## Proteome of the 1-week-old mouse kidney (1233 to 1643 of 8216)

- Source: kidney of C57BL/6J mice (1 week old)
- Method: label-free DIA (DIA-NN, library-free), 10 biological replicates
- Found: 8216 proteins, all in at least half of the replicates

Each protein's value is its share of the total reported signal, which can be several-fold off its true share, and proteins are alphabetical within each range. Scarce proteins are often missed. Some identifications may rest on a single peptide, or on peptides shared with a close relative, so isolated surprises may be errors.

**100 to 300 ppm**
symbol	protein name
Acad8	Isobutyryl-CoA dehydrogenase, mitochondrial
Acsl6	Long-chain-fatty-acid--CoA ligase 6
Acyp1	Acylphosphatase-1
Add3	Gamma-adducin
Agxt2	Alanine--glyoxylate aminotransferase 2, mitochondrial
Ahsa1	Activator of 90 kDa heat shock protein ATPase homolog 1
Akr1c19	Aldo-keto reductase family 1, member C19
Ap1m1	AP-1 complex subunit mu-1
Ap2a1	AP-2 complex subunit alpha-1
Apmap	Adipocyte plasma membrane-associated protein
Apoh	Beta-2-glycoprotein 1
Apoo	MICOS complex subunit Mic26
Arl3	ADP-ribosylation factor-like protein 3
Arl6ip5	PRA1 family protein 3
Atp1b3	Sodium/potassium-transporting ATPase subunit beta-3
Atp6v0a4	V-type proton ATPase 116 kDa subunit a 4
Atp6v1c1	V-type proton ATPase subunit C 1
Basp1	Brain acid soluble protein 1
Bgn	Biglycan
Bicra	BRD4-interacting chromatin-remodeling complex-associated protein
Bsn	Protein bassoon
C1qbp	Complement component 1 Q subcomponent-binding protein, mitochondrial
Capg	Macrophage-capping protein
Ccar1	Cell division cycle and apoptosis regulator protein 1
Cdipt	CDP-diacylglycerol--inositol 3-phosphatidyltransferase
Chd4	Chromodomain-helicase-DNA-binding protein 4
Cltb	Clathrin light chain B
Coa7	Cytochrome c oxidase assembly factor 7
Cpsf6	Cleavage and polyadenylation specificity factor subunit 6
Crk	Adapter molecule crk
Cryab	Alpha-crystallin B chain
Cryzl2	Quinone oxidoreductase-like protein 2
Ctsh	Pro-cathepsin H
Cuta	Protein CutA
Cyp2j5	Cytochrome P450 2J5
Dao	D-amino-acid oxidase
Dcxr	L-xylulose reductase
Dpm1	Dolichol-phosphate mannosyltransferase subunit 1
Dpp3	Dipeptidyl peptidase 3
Dpysl3	Dihydropyrimidinase-related protein 3
Dync1li1	Cytoplasmic dynein 1 light intermediate chain 1
Dynlrb1	Dynein light chain roadblock-type 1
Eftud2	116 kDa U5 small nuclear ribonucleoprotein component
Eif3d	Eukaryotic translation initiation factor 3 subunit D
Eif3g	Eukaryotic translation initiation factor 3 subunit G
Erbin	Erbin
Fat1	FAT atypical cadherin 1
Fgg	Fibrinogen gamma chain
Fhl1	Four and a half LIM domains protein 1
Fxr1	RNA-binding protein FXR1
Galns	N-acetylgalactosamine-6-sulfatase
Gars1	Glycine--tRNA ligase
Gtf2i	General transcription factor II-I
Hao2	2-Hydroxyacid oxidase 2
Hars1	Histidine--tRNA ligase, cytoplasmic
Hgd	Homogentisate 1,2-dioxygenase
Hip1r	Huntingtin-interacting protein 1-related protein
Hm13	Signal peptide peptidase
Hmgcl	Hydroxymethylglutaryl-CoA lyase, mitochondrial
Hnrnph2	Heterogeneous nuclear ribonucleoprotein H2
Hnrnpul1	Heterogeneous nuclear ribonucleoprotein U-like protein 1
Hsd17b12	Very-long-chain 3-oxoacyl-CoA reductase
Hsd3b3	3 beta-hydroxysteroid dehydrogenase/Delta 5-->4-isomerase type 3
Iars2	Isoleucine--tRNA ligase, mitochondrial
Isoc2a	Isochorismatase domain-containing protein 2A
Isyna1	Inositol-3-phosphate synthase 1
Itga1	Integrin alpha-1
Kctd12	BTB/POZ domain-containing protein KCTD12
Kif5b	Kinesin-1 heavy chain
Lbr	Delta(14)-sterol reductase LBR
Llgl1	Lethal(2) giant larvae protein homolog 1
Lpp	Lipoma-preferred partner homolog
Lsm3	U6 snRNA-associated Sm-like protein LSm3
Lsm6	U6 snRNA-associated Sm-like protein LSm6
Lsm8	U6 snRNA-associated Sm-like protein LSm8
Lypla2	Acyl-protein thioesterase 2
Map2k1	Dual specificity mitogen-activated protein kinase kinase 1
Mbnl2	Muscleblind-like protein 2
Mcam	Cell surface glycoprotein MUC18
Mcm3	DNA replication licensing factor MCM3
Mcm5	DNA replication licensing factor MCM5
Micos13	MICOS complex subunit MIC13
Mpdu1	Mannose-P-dolichol utilization defect 1 protein
mt-Nd3	NADH-ubiquinone oxidoreductase chain 3
Mtch1	Mitochondrial carrier homolog 1
Mybbp1a	Myb-binding protein 1A
Myef2	Myelin expression factor 2
Napa	Alpha-soluble NSF attachment protein
Ndufa1	NADH dehydrogenase [ubiquinone] 1 alpha subcomplex subunit 1
Neu1	Sialidase-1
Nid2	Nidogen-2
Nop56	Nucleolar protein 56
Nsf	Vesicle-fusing ATPase
Nudc	Nuclear migration protein nudC
Nudt3	Diphosphoinositol polyphosphate phosphohydrolase 1
Nudt4	Diphosphoinositol polyphosphate phosphohydrolase 2
Nup205	Nucleoporin 205
Ola1	Obg-like ATPase 1
Ostc	Oligosaccharyltransferase complex subunit OSTC
Pabpn1	Polyadenylate-binding protein 2
Pak2	Serine/threonine-protein kinase PAK 2
Papss2	Bifunctional 3'-phosphoadenosine 5'-phosphosulfate synthase 2
Pfkl	ATP-dependent 6-phosphofructokinase, liver type
Plec	Plectin
Plpbp	Pyridoxal phosphate homeostasis protein
Pmm2	Phosphomannomutase 2
Ppil1	Peptidyl-prolyl cis-trans isomerase-like 1
Ppp1cb	Serine/threonine-protein phosphatase PP1-beta catalytic subunit
Prkacb	cAMP-dependent protein kinase catalytic subunit beta
Prkar1a	cAMP-dependent protein kinase type I-alpha regulatory subunit
Prmt5	Protein arginine N-methyltransferase 5
Prpf8	Pre-mRNA-processing-splicing factor 8
Psmd4	26S proteasome non-ATPase regulatory subunit 4
Ptgds	Prostaglandin-H2 D-isomerase
Ptgr2	Prostaglandin reductase 2
Purb	Transcriptional regulator protein Pur-beta
Pycr2	Pyrroline-5-carboxylate reductase 2
Pzp	Pregnancy zone protein
Qars1	Glutamine--tRNA ligase
Qki	KH domain-containing RNA-binding protein QKI
Rbm14	RNA-binding protein 14
Rbx1	E3 ubiquitin-protein ligase RBX1
Sacm1l	Phosphatidylinositol-3-phosphatase SAC1
Sec11a	Signal peptidase complex catalytic subunit SEC11A
Sec13	Protein SEC13 homolog
Slc25a1	Tricarboxylate transport protein, mitochondrial
Slc37a4	Solute carrier family 37 (glucose-6-phosphate transporter), member 4
Smc2	Structural maintenance of chromosomes protein 2
Snrnp200	U5 small nuclear ribonucleoprotein 200 kDa helicase
Srp54c	Signal recognition particle 54 kDa protein
Srsf10	Serine/arginine-rich splicing factor 10
Ssrp1	FACT complex subunit SSRP1
Sugct	Succinyl-CoA:glutarate CoA-transferase
Supt6h	Transcription elongation factor SPT6
Sypl1	Synaptophysin-like protein 1
Tbc1d15	TBC1 domain family member 15
Tjp1	Tight junction protein 1
Tm9sf2	Transmembrane 9 superfamily member 2
Tmed4	Transmembrane emp24 domain-containing protein 4
Tmed7	Transmembrane p24-trafficking protein 7
Tns1	Tensin-1
Tomm22	Mitochondrial import receptor subunit TOM22 homolog
Top2b	DNA topoisomerase 2-beta
Tpd52l2	Tumor protein D54
Tubg1	Tubulin gamma-1 chain
Twf1	Twinfilin-1
Ube2k	Ubiquitin-conjugating enzyme E2 K
Ugp2	UTP--glucose-1-phosphate uridylyltransferase
Ugt2b1	UDP-glucuronosyltransferase
Vamp3	Vesicle-associated membrane protein 3
Vps4b	Vacuolar protein sorting-associated protein 4B
Vwa5a	von Willebrand factor A domain-containing protein 5A
Wars1	Tryptophan--tRNA ligase, cytoplasmic
Zfp334	Zinc finger protein 334

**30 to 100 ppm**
symbol	protein
1810024B03Rik	RIKEN cDNA 1810024B03 gene
2210010C04Rik	RIKEN cDNA 2210010C04 gene
Abce1	ATP-binding cassette sub-family E member 1
Abcf1	ATP-binding cassette sub-family F member 1
Acad10	Acyl-CoA dehydrogenase family member 10
Acot7	Cytosolic acyl coenzyme A thioester hydrolase
Acsf2	Medium-chain acyl-CoA ligase ACSF2, mitochondrial
Acsm1	Acyl-coenzyme A synthetase ACSM1, mitochondrial
Actl6a	Actin-like protein 6A
Adhfe1	Hydroxyacid-oxoacid transhydrogenase, mitochondrial
Adrm1	Proteasomal ubiquitin receptor ADRM1
Adss2	Adenylosuccinate synthetase isozyme 2
Agrn	Agrin
Aimp1	Aminoacyl tRNA synthase complex-interacting multifunctional protein 1
Ak4	Adenylate kinase 4, mitochondrial
Akap12	A-kinase anchor protein 12
Akr1b10	Aldo-keto reductase family 1, member B10 (aldose reductase)
Aldh3a2	Aldehyde dehydrogenase family 3 member A2
Aldh5a1	Succinate-semialdehyde dehydrogenase, mitochondrial
Amacr	Alpha-methylacyl-CoA racemase
Ank3	Ankyrin-3
Anxa1	Annexin A1
Ap1s1	AP-1 complex subunit sigma-1A
Ap3b1	AP-3 complex subunit beta-1
Apool	MICOS complex subunit Mic27
Arf6	ADP-ribosylation factor 6
Arhgef28	Rho guanine nucleotide exchange factor 28
Arhgef7	Rho guanine nucleotide exchange factor 7
Asph	Aspartyl/asparaginyl beta-hydroxylase
Atad3a	ATPase family AAA domain-containing protein 3A
Atl3	Atlastin-3
Atp2b1	Plasma membrane calcium-transporting ATPase 1
Atp6ap1	V-type proton ATPase subunit S1
Atp6v1b1	V-type proton ATPase subunit B, kidney isoform
Atxn10	Ataxin-10
B2m	Beta-2-microglobulin
Bcap31	B-cell receptor-associated protein 31
Btf3	Transcription factor BTF3
C3	Complement C3
Cab39l	Calcium-binding protein 39-like
Camk2d	Calcium/calmodulin-dependent protein kinase type II subunit delta
Cbx3	Chromobox protein homolog 3
Ccar2	Cell cycle and apoptosis regulator protein 2
Cd81	CD81 antigen
Cd9	CD9 antigen
Cenpt	Centromere protein T
Cntnap5a	Contactin-associated protein like 5-1
Coasy	Bifunctional coenzyme A synthase
Cops4	COP9 signalosome complex subunit 4
Cops6	COP9 signalosome complex subunit 6
Copz1	Coatomer subunit zeta-1
Coq9	Ubiquinone biosynthesis protein COQ9, mitochondrial
Cpped1	Serine/threonine-protein phosphatase CPPED1
Cpsf1	Cleavage and polyadenylation specificity factor subunit 1
Crkl	Crk-like protein
Csnk2b	Casein kinase II subunit beta
Cspg4	Chondroitin sulfate proteoglycan 4
Ctbp1	C-terminal-binding protein 1
Cygb	Cytoglobin
Dag1	Dystroglycan 1
Dbn1	Drebrin
Dbnl	Drebrin-like protein
Dcakd	Dephospho-CoA kinase domain-containing protein
Dcps	m7GpppX diphosphatase
Dlg1	Disks large homolog 1
Dnaja1	DnaJ homolog subfamily A member 1
Dnajc8	DnaJ homolog subfamily C member 8
Dpy30	Protein dpy-30 homolog
Drg1	Developmentally-regulated GTP-binding protein 1
Eci2	Enoyl-CoA delta isomerase 2
Eif1	Eukaryotic translation initiation factor 1
Eif2a	Eukaryotic translation initiation factor 2A
Eif3h	Eukaryotic translation initiation factor 3 subunit H
Eif3i	Eukaryotic translation initiation factor 3 subunit I
Eif3m	Eukaryotic translation initiation factor 3 subunit M
Eif4a2	Eukaryotic initiation factor 4A-II
Eloc	Elongin-C
Emid1	EMI domain-containing protein 1
Emilin1	EMILIN-1
Ethe1	Persulfide dioxygenase ETHE1, mitochondrial
F11r	Junctional adhesion molecule A
Fahd2a	Oxaloacetate tautomerase Fahd2a, mitochondrial
Fam162a	Protein FAM162A
Fam193b	Protein FAM193B
Fam98b	Protein FAM98B
Farp1	FERM, ARHGEF and pleckstrin domain-containing protein 1
Farsb	Phenylalanine--tRNA ligase beta subunit
Fasn	Fatty acid synthase
Fga	Fibrinogen alpha chain
Fis1	Mitochondrial fission 1 protein
Fkbp9	Peptidyl-prolyl cis-trans isomerase FKBP9
Fth1	Ferritin heavy chain
Gabarapl2	Gamma-aminobutyric acid receptor-associated protein-like 2
Galk2	N-acetylgalactosamine kinase
Gcsh	Glycine cleavage system H protein, mitochondrial
Gfus	GDP-L-fucose synthase
Glyat	Glycine N-acyltransferase
Gmfb	Glia maturation factor beta
Gmpr	GMP reductase 1
Gnas	Guanine nucleotide-binding protein G(s) subunit alpha isoforms XLas
Gng2	Guanine nucleotide-binding protein G(I)/G(S)/G(O) subunit gamma-2
Gns	N-acetylglucosamine-6-sulfatase
Gorasp2	Golgi reassembly-stacking protein 2
Gpd1l	Glycerol-3-phosphate dehydrogenase 1-like protein
Gpm6a	Neuronal membrane glycoprotein M6-a
Gps1	COP9 signalosome complex subunit 1
Gspt1	Eukaryotic peptide chain release factor GTP-binding subunit ERF3A
Gsta5	Glutathione S-transferase
Gtf3c1	General transcription factor 3C polypeptide 1
Hcfc1	Host cell factor 1
Hdac1	Histone deacetylase 1
Hint2	Adenosine 5'-monophosphoramidase HINT2
Hpcal1	Hippocalcin-like protein 1
Hprt1	Hypoxanthine-guanine phosphoribosyltransferase
Hras	GTPase HRas
Hsbp1	Heat shock factor-binding protein 1
Hsd17b11	Estradiol 17-beta-dehydrogenase 11
Hsd17b8	(3R)-3-hydroxyacyl-CoA dehydrogenase
Hykk	Hydroxylysine kinase
Iars1	Isoleucine--tRNA ligase, cytoplasmic
Ifitm3	Interferon-induced transmembrane protein 3
Igf2r	Cation-independent mannose-6-phosphate receptor
Igkc	Immunoglobulin kappa constant
Igkv17-121	Immunoglobulin kappa variable 17-127
Ipo5	Importin-5
Ist1	IST1 homolog
Kctd16	BTB/POZ domain-containing protein KCTD16
Khk	Ketohexokinase
Kras	GTPase KRas
Lpcat3	Lysophospholipid acyltransferase 5
Lsm7	U6 snRNA-associated Sm-like protein LSm7
Magt1	Dolichyl-diphosphooligosaccharide--protein glycosyltransferase subunit MAGT1
Mal2	Protein MAL2
Maoa	Amine oxidase [flavin-containing] A
Mcm4	DNA replication licensing factor MCM4
Mcts1	Malignant T-cell-amplified sequence 1
Mdp1	Magnesium-dependent phosphatase 1
Mesd	LRP chaperone MESD
Mettl26	Methyltransferase-like 26
Mmut	Methylmalonyl-CoA mutase, mitochondrial
Mogs	Mannosyl-oligosaccharide glucosidase
Mpst	3-mercaptopyruvate sulfurtransferase
Mta2	Metastasis-associated protein MTA2
Mtnd4	NADH-ubiquinone oxidoreductase chain 4
Myo1b	Unconventional myosin-Ib
Nans	N-acetylneuraminate-9-phosphate synthase
Nceh1	Neutral cholesterol ester hydrolase 1
Nit1	Deaminated glutathione amidase
Nop58	Nucleolar protein 58
Nox3	NADPH oxidase 3
Npepps	Puromycin-sensitive aminopeptidase
Ostf1	Osteoclast-stimulating factor 1
P3h1	Prolyl 3-hydroxylase 1
Paip1	Polyadenylate-binding protein-interacting protein 1
Pals2	Protein PALS2
Papss1	Bifunctional 3'-phosphoadenosine 5'-phosphosulfate synthase 1
Parp1	Poly [ADP-ribose] polymerase 1
Pbld2	Phenazine biosynthesis-like domain-containing protein 2
Pck2	Phosphoenolpyruvate carboxykinase [GTP], mitochondrial
Pdcd10	Programmed cell death protein 10
Pdk2	[Pyruvate dehydrogenase (acetyl-transferring)] kinase isozyme 2, mitochondrial
Pds5b	Sister chromatid cohesion protein PDS5 homolog B
Pfdn1	Prefoldin subunit 1
Pfdn5	Prefoldin subunit 5
Pgm3	Phosphoacetylglucosamine mutase
Phyhipl	Phytanoyl-CoA hydroxylase-interacting protein-like
Pik3c2g	Phosphatidylinositol 3-kinase C2 domain-containing subunit gamma
Pipox	Peroxisomal sarcosine oxidase
Pitpna	Phosphatidylinositol transfer protein alpha isoform
Pmpcb	Mitochondrial-processing peptidase subunit beta
Polrmt	DNA-directed RNA polymerase, mitochondrial
Ppa2	Inorganic pyrophosphatase 2, mitochondrial
Ppid	Peptidyl-prolyl cis-trans isomerase D
Ppl	Periplakin
Ppp3ca	Protein phosphatase 3 catalytic subunit alpha
Prkar2a	cAMP-dependent protein kinase type II-alpha regulatory subunit
Prxl2a	Peroxiredoxin-like 2A
Psmd5	26S proteasome non-ATPase regulatory subunit 5
Pspc1	Paraspeckle component 1
Ptgr3	Prostaglandin reductase-3
Pts	6-pyruvoyl tetrahydrobiopterin synthase
Puf60	Poly(U)-binding-splicing factor PUF60
QNG1	Queuosine 5'-phosphate N-glycosylase/hydrolase
Qprt	Nicotinate-nucleotide pyrophosphorylase [carboxylating]
Rab21	Ras-related protein Rab-21
Rab5a	Ras-related protein Rab-5A
Rbp4	Retinol-binding protein 4
Rcc1	Regulator of chromosome condensation
Rdh16	Retinol dehydrogenase 16
Retn	Resistin
Rnpep	Aminopeptidase B
Ruvbl1	RuvB-like 1
S100a10	Protein S100-A10
Sephs1	Selenide, water dikinase 1
Sf3a2	Splicing factor 3A subunit 2
Sf3a3	Splicing factor 3A subunit 3
Sfxn3	Sideroflexin-3
Smarca5	SWI/SNF-related matrix-associated actin-dependent regulator of chromatin subfamily A member 5
Smarcc2	SWI/SNF complex subunit SMARCC2
Smarcd1	SWI/SNF-related matrix-associated actin-dependent regulator of chromatin subfamily D member 1
Smc1a	Structural maintenance of chromosomes protein 1A
Snap23	Synaptosomal-associated protein 23
Snrnp40	U5 small nuclear ribonucleoprotein 40 kDa protein
Snx5	Sorting nexin-5
Spcs3	Signal peptidase complex subunit 3
Spink1	Serine protease inhibitor Kazal-type 1
Sqor	Sulfide:quinone oxidoreductase, mitochondrial
Srrt	Serrate RNA effector molecule homolog
Srsf9	Serine/arginine-rich splicing factor 9
Ssbp1	Single-stranded DNA-binding protein, mitochondrial
Strap	Serine-threonine kinase receptor-associated protein
Stt3b	Dolichyl-diphosphooligosaccharide--protein glycosyltransferase subunit STT3B
Stx7	Syntaxin-7
Supt16h	FACT complex subunit SPT16
Syne2	Nesprin-2
Tars1	Threonine--tRNA ligase 1, cytoplasmic
Tcea1	Transcription elongation factor A protein 1
Tgm2	Protein-glutamine gamma-glutamyltransferase 2
Thop1	Thimet oligopeptidase
Timm9	Mitochondrial import inner membrane translocase subunit Tim9
Tm9sf4	Transmembrane 9 superfamily member 4
Tmem14c	Transmembrane protein 14C
Tmem232	Transmembrane protein 232
Tmt1b	Thiol S-methyltransferase TMT1B
Tnfaip8l1	Tumor necrosis factor alpha-induced protein 8-like protein 1
Tnpo1	Transportin-1
Tomm70	Mitochondrial import receptor subunit TOM70
Tpd52	Tumor protein D52
Trappc3	Trafficking protein particle complex subunit 3
Tsfm	Elongation factor Ts, mitochondrial
Tsn	Translin
Tspan8	Tetraspanin-8
Tubal3	Tubulin alpha chain-like 3
Twf2	Twinfilin-2
Txnrd1	Thioredoxin reductase 1, cytoplasmic
Ube2z	Ubiquitin-conjugating enzyme E2 Z
Ube3a	Ubiquitin-protein ligase E3A
Ubfd1	Ubiquitin domain-containing protein UBFD1
Ubl5	Ubiquitin-like protein 5
Ubqln1	Ubiquilin-1
Ubtf	Nucleolar transcription factor 1
Ubxn2b	UBX domain-containing protein 2B
Uchl3	Ubiquitin carboxyl-terminal hydrolase isozyme L3
Ufm1	Ubiquitin-fold modifier 1
Uggt1	UDP-glucose:glycoprotein glucosyltransferase 1
Upf1	Regulator of nonsense transcripts 1
Uso1	General vesicular transport factor p115
Usp21	Ubiquitin carboxyl-terminal hydrolase 21
Usp7	Ubiquitin carboxyl-terminal hydrolase 7
Vmn1r227	Vomeronasal type-1 receptor
Vta1	Vacuolar protein sorting-associated protein VTA1 homolog
Vwa8	von Willebrand factor A domain-containing protein 8
Xpnpep1	Xaa-Pro aminopeptidase 1
Xpnpep2	Xaa-Pro aminopeptidase 2
Yars1	Tyrosine--tRNA ligase, cytoplasmic
Znf207	BUB3-interacting and GLEBS motif-containing protein ZNF207
Zxdb	Zinc finger X-linked protein ZXDB